# PEX21 (Peroxisomal protein PEX21), Saccharomyces cerevisiae

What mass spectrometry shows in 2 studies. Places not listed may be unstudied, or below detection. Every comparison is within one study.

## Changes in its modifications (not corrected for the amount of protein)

  S244 phosphorylation (P50091): Saccharomyces cerevisiae cells grown in synthetic dextrose complete medium | rapamycin for 1 h vs untreated, in npr1 deletion cells | 1.8-fold lower (n=3)
  S244 phosphorylation (P50091): Saccharomyces cerevisiae wild-type cells grown in synthetic dextrose complete medium | nitrogen starvation vs exponential growth, wild type | 3.3-fold lower (n=6)
  S8 phosphorylation (P50091): Saccharomyces cerevisiae wild-type cells grown in synthetic dextrose complete medium | nitrogen starvation vs exponential growth, wild type | 2.2-fold lower (n=6)